# P0655A07.5-1, Peptidyl-prolyl cis-trans isomerase in Oryza sativa [Q5Z9H9]

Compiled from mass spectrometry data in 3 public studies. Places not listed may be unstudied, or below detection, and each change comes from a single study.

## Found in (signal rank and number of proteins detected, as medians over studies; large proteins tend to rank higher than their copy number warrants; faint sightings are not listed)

  seedling [#500 of 4200 (1 study)]
  leaf [#6300 of 10000 (1 study)]

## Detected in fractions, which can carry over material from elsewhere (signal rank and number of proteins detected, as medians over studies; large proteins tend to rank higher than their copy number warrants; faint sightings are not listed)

  etiolated seedling, plasma membrane [#240 of 1500 (1 study)]
  leaf sheath, plasma membrane [#280 of 1900 (1 study)]
  leaf, plasma membrane [#320 of 2000 (1 study)]